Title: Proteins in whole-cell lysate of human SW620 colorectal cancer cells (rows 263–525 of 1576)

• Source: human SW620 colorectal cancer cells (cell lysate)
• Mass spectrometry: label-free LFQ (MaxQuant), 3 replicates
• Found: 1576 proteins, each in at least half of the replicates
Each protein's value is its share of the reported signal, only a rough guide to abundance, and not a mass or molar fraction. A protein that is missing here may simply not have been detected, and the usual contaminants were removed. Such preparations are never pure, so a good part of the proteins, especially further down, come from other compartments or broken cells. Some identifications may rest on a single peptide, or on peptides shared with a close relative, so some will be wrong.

Symbol	Protein	Amount (%)	Usual location
MCM3	DNA replication licensing factor MCM3	0.069	nucleus and chromosome
RPN1	Dolichyl-diphosphooligosaccharide--protein glycosyltransferase subunit 1	0.068	endoplasmic reticulum and melanosome
RBP1	Retinol-binding protein 1	0.068	cytoplasm and lipid droplet
TLN1	Talin-1	0.068	cell projection and ruffle membrane
SNRNP200	U5 small nuclear ribonucleoprotein 200 kDa helicase	0.067	nucleus
HNRNPH3	Heterogeneous nuclear ribonucleoprotein H3	0.067	nucleus
ELAVL1	ELAV-like protein 1	0.067	cytoplasm and nucleus
PRPF19	Pre-mRNA-processing factor 19	0.066	nucleus and nucleoplasm
LGALS3	Galectin-3	0.066	cytoplasm and nucleus
HPRT1	Hypoxanthine-guanine phosphoribosyltransferase	0.066	cytoplasm
RPL14	60S ribosomal protein L14	0.065	
RAB11B	Ras-related protein Rab-11B	0.064	recycling endosome membrane and cytoplasmic vesicle
RPL11	Large ribosomal subunit protein uL5	0.064	nucleus and nucleolus
EFTUD2	116 kDa U5 small nuclear ribonucleoprotein component	0.063	nucleus
RPL27A	Large ribosomal subunit protein uL15	0.063	cytoplasm
BTF3	Transcription factor BTF3	0.063	cytoplasm and nucleus
DDX3X	ATP-dependent RNA helicase DDX3X	0.063	
PSAT1	Phosphoserine aminotransferase	0.063	
RPL35	Large ribosomal subunit protein uL29	0.063	cytoplasm
S100A4	Protein S100-A4	0.062	secreted and nucleus
NES	Nestin	0.062	
NAP1L1	Nucleosome assembly protein 1-like 1	0.062	
RHOA	Transforming protein RhoA	0.061	cell membrane and cytoplasm
SF3B1	Splicing factor 3B subunit 1	0.061	nucleus
SNRPD2	Small nuclear ribonucleoprotein Sm D2	0.061	cytoplasm and cytosol
RCC2	Protein RCC2	0.061	nucleus and nucleolus
MCM7	DNA replication licensing factor MCM7	0.061	nucleus and chromosome
EIF6	Eukaryotic translation initiation factor 6	0.061	cytoplasm and nucleus
PGD	6-phosphogluconate dehydrogenase, decarboxylating	0.06	cytoplasm
ACLY	ATP-citrate synthase	0.06	cytoplasm and cytosol
AK2	Adenylate kinase 2, mitochondrial (AK 2) (EC 2.7.4.3) (ATP-AMP transphosphorylase 2) (ATP:AMP phosphotransferase) (Adenylate monophosphate kinase)	0.06	
RPL26	60S ribosomal protein L26	0.06	
SERPINH1	Serpin H1	0.06	endoplasmic reticulum
PTGES3	Prostaglandin E synthase 3	0.06	cytoplasm
STMN1	Stathmin	0.059	cytoplasm and cytoskeleton
MDH1	Malate dehydrogenase, cytoplasmic	0.059	cytoplasm and cytosol
CAPZB	Capping protein (Actin filament) muscle Z-line, beta, isoform CRA_a (F-actin-capping protein subunit beta)	0.059	
EIF4G1	Eukaryotic translation initiation factor 4 gamma 1	0.059	
SUPT16H	FACT complex subunit SPT16	0.059	nucleus and chromosome
ACTR3	Actin-related protein 3	0.058	cytoplasm and cytoskeleton
XPO1	Exportin-1	0.058	cytoplasm and nucleus
KHSRP	Far upstream element-binding protein 2	0.058	nucleus and cytoplasm
RAB7A	Ras-related protein Rab-7a	0.058	cytoplasmic vesicle and phagosome membrane
LMNB1	Lamin-B1	0.058	nucleus
IPO7	Importin-7	0.058	cytoplasm and nucleus
ETFB	Electron transfer flavoprotein subunit beta	0.057	mitochondrion
SNRPN	Small nuclear ribonucleoprotein-associated protein N	0.057	
MCM6	DNA replication licensing factor MCM6	0.057	nucleus and chromosome
DARS1	Aspartate--tRNA ligase, cytoplasmic	0.057	cytoplasm and cytosol
RPLP1	Large ribosomal subunit protein P1	0.057	
CDK1	Cyclin-dependent kinase 1	0.057	nucleus and cytoplasm
RAC1	Ras-related C3 botulinum toxin substrate 1	0.056	cell membrane and melanosome
ARPC2	Actin-related protein 2/3 complex subunit 2	0.056	cytoplasm and cytoskeleton
PPP2R1A	Serine/threonine-protein phosphatase 2A 65 kDa regulatory subunit A alpha isoform	0.056	cytoplasm and nucleus
RPL24	60S ribosomal protein L24	0.055	
RAB10	Ras-related protein Rab-10	0.055	cytoplasmic vesicle membrane and Golgi
RBBP4	Histone-binding protein RBBP4	0.055	nucleus and chromosome
SNRPD3	Small nuclear ribonucleoprotein Sm D3	0.055	cytoplasm and cytosol
SSRP1	FACT complex subunit SSRP1	0.055	nucleus and nucleolus
DDB1	DNA damage-binding protein 1	0.055	cytoplasm and nucleus
CTNNA1	Catenin alpha-1	0.055	cytoplasm and cytoskeleton
BSG	Basigin	0.055	melanosome and cell membrane
RAB1A	Ras-related protein Rab-1A	0.055	Golgi and endoplasmic reticulum
PFAS	Phosphoribosylformylglycinamidine synthase	0.055	cytoplasm
UBE2V1	Ubiquitin-conjugating enzyme E2 variant 1	0.055	nucleus
GNAI2	Guanine nucleotide-binding protein G(i) subunit alpha-2	0.055	cytoplasm and cytoskeleton
ACADVL	Very long-chain specific acyl-CoA dehydrogenase, mitochondrial	0.053	mitochondrion
ALDH18A1	Delta-1-pyrroline-5-carboxylate synthase	0.053	mitochondrion
FABP5	Fatty acid-binding protein 5	0.053	cytoplasm and nucleus
PSMA1	Proteasome subunit alpha type-1	0.053	cytoplasm and nucleus
TPT1	Translationally-controlled tumor protein	0.053	
MCM4	DNA replication licensing factor MCM4	0.053	nucleus and chromosome
GART	Trifunctional purine biosynthetic protein adenosine-3	0.052	
ARPC4-TTLL3	Actin-related protein 2/3 complex subunit 4	0.052	
TUBB8	Tubulin beta-8 chain	0.052	cytoplasm and cytoskeleton
PSMA7	Proteasome subunit alpha type-7	0.052	cytoplasm and nucleus
RBMX	RNA-binding motif protein, X chromosome	0.052	
AHNAK	Neuroblast differentiation-associated protein AHNAK	0.052	nucleus
MCM2	DNA replication licensing factor MCM2	0.051	nucleus and chromosome
RPN2	Dolichyl-diphosphooligosaccharide--protein glycosyltransferase subunit 2	0.051	endoplasmic reticulum
CAND1	Cullin-associated NEDD8-dissociated protein 1	0.051	cytoplasm and nucleus
GNB1	Guanine nucleotide-binding protein G(I)/G(S)/G(T) subunit beta-1	0.051	
HSD17B12	Very-long-chain 3-oxoacyl-CoA reductase	0.05	endoplasmic reticulum
G3BP1	Ras GTPase-activating protein-binding protein 1	0.05	cytoplasm and cytosol
GTF2I	General transcription factor II-I	0.05	cytoplasm and nucleus
RPL32	60S ribosomal protein L32	0.05	
MYL12A	Myosin regulatory light chain 12A (Myosin regulatory light chain MRCL3, isoform CRA_b)	0.049	
EIF2S3	Eukaryotic translation initiation factor 2 subunit 3	0.049	cytoplasm and cytosol
ANXA4	Annexin A4	0.049	zymogen granule membrane
GLUD1	Glutamate dehydrogenase 1, mitochondrial	0.049	mitochondrion and endoplasmic reticulum
PRPS2	Ribose-phosphate pyrophosphokinase 2	0.048	
PRKCSH	Glucosidase 2 subunit beta	0.047	
RPS26	Small ribosomal subunit protein eS26	0.047	cytoplasm and cytosol
MIF	Macrophage migration inhibitory factor	0.047	secreted and cytoplasm
ST13	Hsc70-interacting protein	0.047	cytoplasm
HMGB2	High mobility group protein B2	0.047	nucleus and chromosome
ETFA	Electron transfer flavoprotein subunit alpha, mitochondrial	0.046	mitochondrion
DPYSL3	Dihydropyrimidinase-related protein 3	0.046	cytoplasm and cell projection
EIF3B	Eukaryotic translation initiation factor 3 subunit B	0.046	cytoplasm and stress granule
DHX15	ATP-dependent RNA helicase DHX15	0.046	nucleus and nucleolus
SSBP1	Single-stranded DNA-binding protein, mitochondrial	0.046	mitochondrion
GARS1	Glycine--tRNA ligase	0.045	cytoplasm and cell projection
CHORDC1	Cysteine and histidine-rich domain-containing protein 1	0.045	
NNT	NAD(P) transhydrogenase, mitochondrial	0.045	mitochondrion
MCM5	DNA replication licensing factor MCM5	0.045	nucleus and chromosome
H2AC6	Histone H2A type 1-C	0.045	nucleus and chromosome
TRAP1	Heat shock protein 75 kDa, mitochondrial	0.045	mitochondrion
SERBP1	SERPINE1 mRNA-binding protein 1	0.045	cytoplasm and nucleus
HADHA	Trifunctional enzyme subunit alpha, mitochondrial	0.045	mitochondrion
ANXA11	Annexin A11	0.045	cytoplasm and melanosome
SF3B2	Splicing factor 3B subunit 2	0.045	
RPL19	Ribosomal protein L19	0.045	
FUBP1	Far upstream element-binding protein 1	0.045	nucleus
IMMT	MICOS complex subunit MIC60	0.044	mitochondrion
CORO1C	Coronin-1C	0.044	cell membrane and cell projection
RRM1	Ribonucleoside-diphosphate reductase large subunit	0.044	cytoplasm
PYGL	Glycogen phosphorylase, liver form	0.044	cytoplasm and cytosol
CDC42	Cell division control protein 42 homolog	0.044	cell membrane and cytoplasm
NASP	Nuclear autoantigenic sperm protein	0.044	cytoplasm and nucleus
IARS1	Isoleucine--tRNA ligase, cytoplasmic	0.044	cytoplasm and cytosol
PRDX5	Peroxiredoxin-5, mitochondrial	0.044	mitochondrion and cytoplasm
ANP32B	Acidic leucine-rich nuclear phosphoprotein 32 family member B	0.044	nucleus and cytoplasm
UBE2N	Ubiquitin-conjugating enzyme E2 N	0.044	nucleus and cytoplasm
HNRNPAB	Heterogeneous nuclear ribonucleoprotein A/B	0.044	
PSMA6	Proteasome subunit alpha type (EC 3.4.25.1)	0.043	
CTTN	Src substrate cortactin	0.043	cytoplasm and cytoskeleton
ARF1	ADP-ribosylation factor 1	0.043	Golgi and synapse
ACTR2	Actin-related protein 2	0.043	cytoplasm and cytoskeleton
MAPRE1	Microtubule-associated protein RP/EB family member 1	0.043	cytoplasm and cytoskeleton
RPL28	Large ribosomal subunit protein eL28	0.042	cytoplasm
TNS3	Tensin-3	0.042	cell junction and focal adhesion
SEPTIN9	Septin-9	0.042	cytoplasm and cytoskeleton
SRSF7	Serine/arginine-rich-splicing factor 7 (Splicing factor, arginine/serine-rich 7, 35kDa, isoform CRA_a)	0.042	
SLC25A3	Solute carrier family 25 member 3	0.042	mitochondrion
HDGF	Hepatoma-derived growth factor	0.042	nucleus and cytoplasm
TXNDC17	Thioredoxin domain-containing protein 17	0.042	cytoplasm
FKBP3	Peptidyl-prolyl cis-trans isomerase FKBP3	0.042	nucleus
PNP	Purine nucleoside phosphorylase	0.042	cytoplasm
DSTN	Destrin	0.042	
YARS1	Tyrosine--tRNA ligase, cytoplasmic	0.042	cytoplasm and nucleus
EPRS1	Bifunctional glutamate/proline--tRNA ligase	0.042	cytoplasm and cytosol
EIF2S1	Eukaryotic translation initiation factor 2 subunit 1	0.041	cytoplasm and stress granule
KPNA2	Importin subunit alpha-1	0.041	cytoplasm and nucleus
COPA	Coatomer subunit alpha	0.041	cytoplasm and Golgi
NUP205	Nuclear pore complex protein Nup205	0.041	nucleus and nuclear pore complex
SOD1	Superoxide dismutase [Cu-Zn]	0.04	cytoplasm and nucleus
RPL22	Large ribosomal subunit protein eL22	0.04	cytoplasm
HYOU1	Hypoxia up-regulated protein 1	0.04	endoplasmic reticulum
RUVBL2	RuvB-like 2	0.04	nucleus and nucleoplasm
MARS1	Methionine--tRNA ligase, cytoplasmic	0.04	cytoplasm and cytosol
RPL35A	Large ribosomal subunit protein eL33	0.04	cytoplasm
SNRPD1	Small nuclear ribonucleoprotein Sm D1	0.04	cytoplasm and cytosol
APRT	Adenine phosphoribosyltransferase	0.04	cytoplasm
DBN1	Drebrin	0.039	cytoplasm and cell projection
PSMA4	Proteasome subunit alpha type (EC 3.4.25.1)	0.039	
FEN1	Flap endonuclease 1	0.039	nucleus and nucleolus
PSMD2	26S proteasome non-ATPase regulatory subunit 2	0.039	
DUT	Deoxyuridine 5'-triphosphate nucleotidohydrolase, mitochondrial	0.039	nucleus and mitochondrion
APEX1	DNA repair nuclease/redox regulator APEX1	0.039	nucleus and nucleolus
NUDT21	Cleavage and polyadenylation specificity factor subunit 5	0.038	nucleus and cytoplasm
PAK2	Serine/threonine-protein kinase PAK 2	0.038	cytoplasm and nucleus
DSP	Desmoplakin	0.038	cell junction and desmosome
EIF4H	Eukaryotic translation initiation factor 4H	0.038	cytoplasm and perinuclear region
PRDX4	Peroxiredoxin-4	0.038	cytoplasm and endoplasmic reticulum
PSMD3	26S proteasome non-ATPase regulatory subunit 3	0.038	
OLA1	Obg-like ATPase 1	0.037	
UBE2I	SUMO-conjugating enzyme UBC9	0.037	
SRSF2	Serine/arginine-rich-splicing factor 2	0.037	
DDX19A	ATP-dependent RNA helicase DDX19A	0.037	cytoplasm and nucleus
CYB5B	Cytochrome b5 type B	0.037	mitochondrion
TOP2A	DNA topoisomerase 2-alpha	0.037	cytoplasm and nucleus
PSME1	Proteasome activator complex subunit 1	0.037	
ESYT1	Extended synaptotagmin-1	0.037	endoplasmic reticulum and cell membrane
FUS	RNA-binding protein FUS	0.037	nucleus
HNRNPUL2	Heterogeneous nuclear ribonucleoprotein U-like protein 2	0.037	nucleus
CCAR2	Cell cycle and apoptosis regulator protein 2	0.036	nucleus and cytoplasm
STRAP	Serine-threonine kinase receptor-associated protein	0.036	cytoplasm and nucleus
RAB6A	Ras-related protein Rab-6A	0.036	Golgi and cytoplasmic vesicle
G6PD	Glucose-6-phosphate 1-dehydrogenase	0.036	cytoplasm and cytosol
RPL31	Large ribosomal subunit protein eL31	0.035	cytoplasm
KHDRBS1	KH domain-containing, RNA-binding, signal transduction-associated protein 1	0.035	nucleus and cytoplasm
PSMA2	Proteasome subunit alpha type-2	0.035	cytoplasm and nucleus
SNRPA	U1 small nuclear ribonucleoprotein A	0.035	nucleus
COPB1	Coatomer subunit beta	0.035	cytoplasm and Golgi
AP2B1	AP-2 complex subunit beta	0.035	cell membrane and membrane
PDIA6	Protein disulfide-isomerase A6	0.035	endoplasmic reticulum and cell membrane
EIF3L	Eukaryotic translation initiation factor 3 subunit L	0.035	
ANP32A	Acidic leucine-rich nuclear phosphoprotein 32 family member A	0.034	
ATP5PO	ATP synthase peripheral stalk subunit OSCP, mitochondrial	0.034	mitochondrion
PPP2CA	Serine/threonine-protein phosphatase 2A catalytic subunit alpha isoform	0.034	cytoplasm and nucleus
NAT10	RNA cytidine acetyltransferase	0.034	nucleus and nucleolus
RAB5C	Ras-related protein Rab-5C	0.034	cell membrane and early endosome membrane
TBCA	Tubulin-specific chaperone A	0.034	
PSME3	Proteasome activator complex subunit 3	0.034	nucleus and cytoplasm
PSMD11	26S proteasome non-ATPase regulatory subunit 11	0.034	nucleus and cytoplasm
TFAM	Transcription factor A, mitochondrial	0.033	mitochondrion
RPS24	40S ribosomal protein S24	0.033	
AIFM1	Apoptosis-inducing factor 1, mitochondrial	0.033	mitochondrion and cytoplasm
OAT	Ornithine aminotransferase, mitochondrial	0.033	mitochondrion
CYCS	Cytochrome c	0.033	
SORD	Sorbitol dehydrogenase	0.033	mitochondrion and cell projection
ACAT1	Acetyl-CoA acetyltransferase, mitochondrial	0.033	mitochondrion
U2AF1L5	Splicing factor U2AF 35 kDa subunit-like protein (U2 small nuclear RNA auxiliary factor 1-like protein 5)	0.033	
RPL36	Large ribosomal subunit protein eL36	0.032	cytoplasm and cytosol
EIF1AX	Eukaryotic translation initiation factor 1A, X-chromosomal	0.032	cytoplasm
HUWE1	E3 ubiquitin-protein ligase HUWE1	0.032	cytoplasm and nucleus
LRRC59	Leucine-rich repeat-containing protein 59	0.032	microsome membrane and endoplasmic reticulum
LTA4H	Leukotriene A-4 hydrolase	0.032	cytoplasm
EIF3S3	Eukaryotic translation initiation factor 3 subunit H (eIF3h) (Eukaryotic translation initiation factor 3 subunit 3) (eIF-3 gamma) (eIF3 p40 subunit)	0.032	
FARSB	Phenylalanine--tRNA ligase beta subunit	0.032	cytoplasm
MAT2A	S-adenosylmethionine synthase isoform type-2	0.032	
CHD4	Chromodomain-helicase-DNA-binding protein 4	0.032	
PFKP	ATP-dependent 6-phosphofructokinase, platelet type	0.032	cytoplasm
PSMA5	Proteasome subunit alpha type-5	0.032	cytoplasm and nucleus
RPS15	40S ribosomal protein S15	0.031	
ERH	Enhancer of rudimentary homolog	0.031	nucleus
CTSD	Cathepsin D	0.031	
TPR	Nucleoprotein TPR	0.031	nucleus and nuclear pore complex
RPS10	Small ribosomal subunit protein eS10	0.031	cytoplasm and nucleus
RPS27	Small ribosomal subunit protein eS27	0.031	cytoplasm and nucleus
AHSA1	Activator of 90 kDa heat shock protein ATPase homolog 1	0.03	cytoplasm and cytosol
PYCR1	Pyrroline-5-carboxylate reductase 1, mitochondrial	0.03	mitochondrion
H2AZ2	Histone H2A.V	0.03	nucleus and chromosome
TOP1	DNA topoisomerase 1	0.03	nucleus and nucleolus
COPG1	Coatomer subunit gamma-1	0.03	cytoplasm and Golgi
RALY	RNA-binding protein Raly	0.03	nucleus
HINT1	Adenosine 5'-monophosphoramidase HINT1	0.03	cytoplasm and nucleus
MTHFD1L	Monofunctional C1-tetrahydrofolate synthase, mitochondrial	0.03	
PRMT1	Protein arginine N-methyltransferase 1	0.03	
DDOST	Dolichyl-diphosphooligosaccharide--protein glycosyltransferase 48 kDa subunit	0.03	endoplasmic reticulum
RBBP7	Histone-binding protein RBBP7	0.03	nucleus
PAFAH1B3	Platelet-activating factor acetylhydrolase IB subunit alpha1	0.03	cytoplasm
NUDC	Nuclear migration protein nudC	0.03	cytoplasm and cytoskeleton
TUBA4A	Tubulin alpha-4A chain	0.03	cytoplasm and cytoskeleton
DDX6	Probable ATP-dependent RNA helicase DDX6	0.03	cytoplasm and p-body
ABCE1	ATP-binding cassette sub-family E member 1	0.03	cytoplasm and mitochondrion
GLRX3	Glutaredoxin-3	0.029	cytoplasm and cytosol
SFN	14-3-3 protein sigma	0.029	cytoplasm and nucleus
EIF3F	Eukaryotic translation initiation factor 3 subunit F	0.029	cytoplasm
GSTO1	Glutathione S-transferase omega-1	0.029	cytoplasm and cytosol
SF3A1	Splicing factor 3A subunit 1	0.029	nucleus
XRN2	5'-3' exoribonuclease 2	0.029	nucleus and nucleolus
LASP1	LIM and SH3 domain protein 1	0.029	cytoplasm and cell cortex
CNN2	Calponin	0.029	
TXNDC5	Thioredoxin domain-containing protein 5	0.029	endoplasmic reticulum
CAPZA2	F-actin-capping protein subunit alpha-2	0.029	
CAPRIN1	Caprin-1	0.029	cytoplasm and cytoplasmic ribonucleoprotein granule
ERP29	Endoplasmic reticulum resident protein 29	0.028	endoplasmic reticulum and melanosome
SNRPA1	U2 small nuclear ribonucleoprotein A'	0.028	nucleus
AKR1A1	Aldo-keto reductase family 1 member A1	0.028	cytoplasm and cytosol
MAP4	Microtubule-associated protein 4	0.028	cytoplasm and cytoskeleton
ATP1B3	Sodium/potassium-transporting ATPase subunit beta-3	0.028	apical cell membrane and basolateral cell membrane
RPL34	Large ribosomal subunit protein eL34	0.028	cytoplasm and cytosol
HNRNPDL	Heterogeneous nuclear ribonucleoprotein D-like	0.028	nucleus and cytoplasm
TUBA1C	Tubulin alpha chain	0.028	
RDX	Radixin	0.028	cell membrane and cytoplasm
DNAJA1	DnaJ homolog subfamily A member 1	0.027	membrane and cytoplasm
ARPC3	Actin-related protein 2/3 complex subunit 3	0.027	cytoplasm and cytoskeleton
CORO1B	Coronin-1B	0.027	cytoplasm and cytoskeleton
ATP2A2	Sarcoplasmic/endoplasmic reticulum calcium ATPase 2	0.027	endoplasmic reticulum and sarcoplasmic reticulum membrane
MAGOHB	Protein mago nashi homolog 2	0.027	nucleus
EIF3M	Eukaryotic translation initiation factor 3 subunit M	0.027	cytoplasm
VARS1	Valine--tRNA ligase	0.027	